Phenylalanine-4-hydroxylase (phhA) in Pseudomonas aeruginosa

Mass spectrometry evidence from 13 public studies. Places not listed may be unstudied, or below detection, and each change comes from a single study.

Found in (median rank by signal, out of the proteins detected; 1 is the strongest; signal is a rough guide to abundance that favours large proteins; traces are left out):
- cultured cells (Pseudomonas aeruginosa with Pseudomonas phage WCHPA-P1); no. 490 of 3400 (1 study)
- cultured cells; no. 650 of 2800 (10 studies, middle half 410 to 990)
- pellicle biofilm; no. 550 of 1800 (1 study)

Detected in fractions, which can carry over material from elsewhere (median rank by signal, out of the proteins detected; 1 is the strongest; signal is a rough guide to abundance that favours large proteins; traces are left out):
- cultured cells, membranes; no. 810 of 3600 (1 study)

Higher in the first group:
- oxaborole-resistant mutant 11 vs wild type, in Pseudomonas aeruginosa cultured in LB medium to early stationary phase: 1.6x (n=4)
- 24 h carbon starvation (after nitrogen starvation) vs 48 h nitrogen starvation, in Pseudomonas aeruginosa UCBPP-PA14 cells in MOPS minimal medium: 4.3x (n=4)

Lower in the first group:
- nutrient-replete growth vs 48 h nitrogen starvation, in Pseudomonas aeruginosa UCBPP-PA14 cells in MOPS minimal medium: 3.2x (n=4)